## N-(1-Deoxy-1-fructosyl)asparagine

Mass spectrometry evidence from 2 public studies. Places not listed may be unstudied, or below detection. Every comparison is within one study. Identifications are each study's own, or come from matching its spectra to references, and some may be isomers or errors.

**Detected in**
* fruit (Eriobotrya japonica) | 1 study
* fruit (Prunus armeniaca) | 1 study

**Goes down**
* 8 days vs 0 days of storage, water control — fruit of apricot cultivar Chuanzhihong stored at 25 °C — 2.2× (n=3)